# Mouse lung cancer cell lines with proofreading-deficient PolG (D256A) versus wild-type PolG: conditioned culture medium metabolites

Tumour-derived cell lines from KP mouse non-small-cell lung cancers were compared with lines from KP mice that also carry PolG D256A. PolG is the mitochondrial DNA polymerase, and the D256A mutation removes its proofreading activity. This causes mitochondrial DNA mutations to accumulate and impairs respiration. Medium exposed to each line for 72 hours was profiled by HILIC mass spectrometry in positive ion mode, so higher levels indicate less consumption or more release by the cells.

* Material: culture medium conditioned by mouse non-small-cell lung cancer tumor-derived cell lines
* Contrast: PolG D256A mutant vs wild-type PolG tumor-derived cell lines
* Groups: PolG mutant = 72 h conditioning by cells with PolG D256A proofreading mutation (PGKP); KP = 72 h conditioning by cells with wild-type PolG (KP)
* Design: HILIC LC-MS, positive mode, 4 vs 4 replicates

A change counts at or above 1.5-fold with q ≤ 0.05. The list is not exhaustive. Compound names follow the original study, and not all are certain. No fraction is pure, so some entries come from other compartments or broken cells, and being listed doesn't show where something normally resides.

Of 74 compounds compared, 18 were higher and 11 lower in “PolG mutant” than in “KP”.

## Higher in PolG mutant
* Glutamine — 17-fold, 4/4 agree
* Choline — 11-fold, 4/4 agree
* Tryptophan — 8.7-fold, 4/4 agree
* Serine — 8.4-fold, 4/4 agree
* Phenylalanine — 7-fold, 4/4 agree
* Hypoxanthine — 4.6-fold, 4/4 agree
* Methionine — 4.5-fold, 4/4 agree
* Threonine — 3.8-fold, 4/4 agree
* Glycerol 3-phosphate — 3.4-fold, 4/4 agree
* Taurine — 3.4-fold, 4/4 agree
* Leucine — 2.9-fold, 4/4 agree
* Proline — 2.8-fold, 4/4 agree
* Valine — 2.5-fold, 4/4 agree
* Isoleucine — 2.4-fold, 4/4 agree
* Tyrosine — 2.1-fold, 4/4 agree
* 4-Quinolinecarboxylic acid — 1.7-fold, 4/4 agree
* S-Adenosylhomocysteine — 1.6-fold, 4/4 agree
* Adenosine — 1.5-fold, 4/4 agree

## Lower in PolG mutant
* Guanidoacetic acid — 7.2-fold, 4/4 agree
* Arginine — 3.8-fold, 4/4 agree
* Deoxycytidine — 3.2-fold, 4/4 agree
* Cytosine — 3-fold, 4/4 agree
* 2-Aminoisobutyric acid — 2.6-fold, 4/4 agree
* Galactosamine — 2.5-fold, 4/4 agree
* Alanine — 2.4-fold, 4/4 agree
* Cystathionine — 2.2-fold, 4/4 agree
* 1-Methylhistidine — 1.7-fold, 4/4 agree
* 4-Guanidinobutanoic acid — 1.5-fold, 4/4 agree
* Ornithine — 1.5-fold, 4/4 agree

Serine, glutamine and several essential amino acids, including leucine, isoleucine, valine, phenylalanine, tryptophan, methionine and threonine, remain higher in medium from PolG-mutant cells, which fits less nutrient uptake. Arginine and guanidinoacetate are lower. PolG-mutant cells proliferate more slowly, so some of the retained nutrients may reflect fewer cells rather than altered per-cell metabolism.